Drosophila melanogaster Sip1 GH04176p [Q7K5M6]

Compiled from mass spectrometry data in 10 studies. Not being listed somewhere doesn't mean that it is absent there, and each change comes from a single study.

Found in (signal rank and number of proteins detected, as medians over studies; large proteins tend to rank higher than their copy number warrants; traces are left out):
* prepupa	rank 930 of 6900 (1 study)
* larva	rank 1300 of 5100 (2 studies, 1200 to 1400)
* whole body	rank 1800 of 4900 (2 studies, 1400 to 2200)
* head	rank 2000 of 5300 (3 studies, 1700 to 2100)
* female reproductive tract	rank 1100 of 1700 (1 study)
* testis	rank 2600 of 5700 (1 study)

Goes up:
* POLγ exonuclease-deficient mtDNA mutator vs tamas wild-type control [fat body of third instar Drosophila melanogaster larvae]: 3.2x (n=4)
* P. entomophila infection (16 h) vs uninfected [dissected guts of adult female Drosophila melanogaster]: 2.1x (n=5)

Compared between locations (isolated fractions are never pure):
* jump muscle vs flight muscle [Drosophila melanogaster]: 1.9x lower (n=2)